Title: Cytochrome b-c1 complex subunit mitochondrial-like protein (ROHU_028871) in Labeo rohita

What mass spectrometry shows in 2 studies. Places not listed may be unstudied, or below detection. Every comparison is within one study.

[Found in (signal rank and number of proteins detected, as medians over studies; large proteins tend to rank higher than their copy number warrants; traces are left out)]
- kidney (Labeo rohita with Edwardsiella tarda) [no. 110 of 660 (1 study)]
- kidney [no. 210 of 820 (1 study)]
- intestine [no. 360 of 2000 (1 study)]